ribose-5-phosphate isomerase (rpia), Xenopus tropicalis

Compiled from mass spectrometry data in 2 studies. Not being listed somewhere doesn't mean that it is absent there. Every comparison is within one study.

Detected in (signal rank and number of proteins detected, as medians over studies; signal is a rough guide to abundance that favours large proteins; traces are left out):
• embryo; #300 of 1900 (1 study)
• toe tip; #920 of 2300 (1 study)

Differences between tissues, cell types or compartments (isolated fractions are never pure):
• clawless outer toe tips vs back skin — Xenopus tropicalis — 3.6-fold higher (n=3)